Title: VITISV_040172 DUF7705 domain-containing protein in Vitis vinifera

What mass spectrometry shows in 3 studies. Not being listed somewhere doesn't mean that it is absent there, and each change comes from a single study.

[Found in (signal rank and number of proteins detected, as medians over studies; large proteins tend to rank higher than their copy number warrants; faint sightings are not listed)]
berry skin (Vitis vinifera with Vitis labrusca); rank 220 of 820 (1 study)
berry skin (Vitis vinifera with Vitis berlandieri with Vitis riparia); rank 360 of 1000 (1 study)
berry skin; rank 440 of 1000 (1 study)
leaf petiole; rank 1500 of 3900 (1 study)
leaf petiole (Vitis vinifera with Grapevine red blotch virus); rank 2000 of 4000 (1 study)

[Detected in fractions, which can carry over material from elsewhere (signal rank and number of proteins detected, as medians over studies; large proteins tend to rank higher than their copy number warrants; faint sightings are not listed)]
leaf, apoplastic fluid; rank 19 of 280 (1 study)